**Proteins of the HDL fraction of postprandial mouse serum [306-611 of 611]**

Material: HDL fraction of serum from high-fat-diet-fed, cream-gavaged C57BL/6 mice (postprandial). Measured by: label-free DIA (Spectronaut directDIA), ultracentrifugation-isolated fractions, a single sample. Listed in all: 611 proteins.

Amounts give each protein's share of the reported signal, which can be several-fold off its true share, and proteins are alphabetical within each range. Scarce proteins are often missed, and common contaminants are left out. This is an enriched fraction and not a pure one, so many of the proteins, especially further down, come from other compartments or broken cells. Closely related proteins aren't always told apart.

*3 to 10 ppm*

- Abracl
- Acp1
- Akr1b1
- Aldoa
- Aldob
- Antxr1
- Anxa2
- Apmap
- Apoa5
- Apobr
- Arf5
- Arhgdib
- Bpifb1
- Bpnt2
- Calu
- Camp
- Capn1
- Capns1
- Cbr1
- Cd248
- Cd93
- Cdh1
- Cdh5
- Cela1
- Cela2a
- Ces2g
- Ces3a
- Chil3
- Clec10a
- Clec11a
- Clec14a
- Clec3b
- Cmpk1
- Col18a1
- Creb3l3
- Creg1
- Crip1
- Cstb
- Ctbs
- Ctrb1
- Ctsl
- Cycs
- Ddt
- Dkk3
- Eef2
- Efemp1
- Eif4a2/Eif4a1
- Eif5a
- F13a1
- Fabp2
- Fbln1
- Flt4
- Fuca1
- Ganab
- Gda
- Gdi2
- Ggh
- Gnb1
- Got1
- Gpi
- Grn
- Gsdma
- Gsta3
- Gstm1
- Gstp1
- Gstt1
- Guca2b
- H2bc7/H2bc14/H2bc3/…
- H4c1
- H6pd
- Hint1
- Hsp90ab1
- Hsp90b1
- Hspa5
- Hspa8
- Htatip2
- Icam2
- Igfbp4
- Igfbp5
- Ighv1-43
- Ighv1-5
- Ighv1-62-1
- Ighv1-62-2
- Ighv1-75
- Ighv1-78
- Ighv2-2
- Ighv5-12
- Ighv5-4
- Ighv5-9
- Ighv6-6
- Ighv7-1
- Ighv7-3
- Ighv8-12
- Ighv8-5
- Ighv8-8
- Igkv13-84
- Igkv13-85
- Igkv16-104
- Igkv4-61
- Igkv4-63
- Igkv6-13
- Il1r2
- Insl3
- Itga2b
- Itgb3
- Jup
- Klk1
- Lamp1
- Lamp2
- Lman2
- Lta4h
- Madcam1
- Marcks
- Mb
- Mcam
- Ncam1
- Ndrg2
- Nme2
- Npl
- Nucb1
- Oaf
- Obp1a
- Ogn
- Ig kappa chain V-VI region XRPC 44 (P01675)
- Ig kappa chain V-II region 17S29.1 (P03976)
- MLV-related proviral Env polyprotein (P10404)
- P4hb
- Pbld2/Pbld1
- Pdia3
- Pebp1
- Pecam1
- Pgam2
- Pgd
- Pla2g12b
- Plec
- Pm20d1
- Pnp
- Podxl
- Postn
- Ppib
- Prap1
- Prdx5
- Procr
- Psme1
- Psme2
- Ptgds
- Ptpa
- Pvalb
- Qsox2
- Rab14
- Rab2a
- Rab5c
- Rab6a
- Rab7a
- Ran
- Rap1b
- Rarres2
- Rbp1
- Reg1
- Reg3g
- Rgn
- Rnase4
- Sele
- Serpinb1a
- Slc3a2
- Snca
- Snx12
- Sparcl1
- Spink1
- Spta1
- Sptb
- Stom
- Tagln
- Tagln2
- Tfrc
- Timp3
- Tor1a
- Tor3a
- Tpm2
- Tpm4
- Trem2
- Ube2n
- Ube2v2
- Vasn
- Vcl
- Vim
- Ywhae
- Ywhaz

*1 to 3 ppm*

- Ahcy
- Aldh1a1
- Alox12
- Angptl8
- Anpep
- Arf4
- Arl1
- Arl8b
- Blvra
- Btnl10
- C1ra
- Cast
- Cd209d
- Cd36
- Cdc42
- Cgref1
- Chga
- Chia
- Clic1
- Col15a1
- Col6a3
- Ctsz
- Cytl1
- Dag1
- Dpp4
- Echdc1
- Esd
- Fam3c
- Fap
- Fermt3
- Fkbp1a
- Flna
- Ftcd
- Gkn1
- Glod4
- Gnb2
- Gnptg
- Gp1ba
- Hagh
- Hebp1
- Hnrnpa2b1
- Hspa4
- Hspg2
- Icoslg
- Idh1
- Igfbp2
- Ighv1-11
- Ighv1-39
- Ighv1-47
- Ighv2-5
- Igkv14-111
- Igkv14-130
- Igkv4-53
- Igkv4-57
- Igkv9-124
- Il18bp
- Islr
- Ltf
- Lyve1
- Man2a1
- Masp1
- Me1
- Minpp1
- Mpp1
- Naca
- Notch3
- Nrp1
- Ig kappa chain V-II region 2S1.3 (P01629)
- Pcdh12
- Pepd
- Pgls
- Plin3
- Plxdc1
- Plxdc2
- Ppa1
- Ppp2r1a
- Prkcsh
- Prss3b
- Prxl2a
- Ptprg
- Rab1a
- Rab8b
- Rhoa
- Rida
- Rnase1
- Sec14l2
- Sh3bgrl
- Sh3bgrl3
- Sncg
- Sparc
- Spp1
- Thbs4
- Tkt
- Tln1
- Tnnt3
- Tpt1
- Tuba1b/Tuba1a/Tuba1c
- Ube2d2
- Ufm1
- Usp14
- Wdr1
- Zg16

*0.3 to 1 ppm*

- Cd48
- Cdh13
- Cyb5r3
- Dspp
- Epb41
- Gamt
- Hnrnpk
- Hyal1
- Ighv3-6
- Ldb3
- Pafah1b2
- Pkp1
- Prnp
- Sema4b

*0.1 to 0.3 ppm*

- Ugt2b17

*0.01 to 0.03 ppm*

- Ube2l3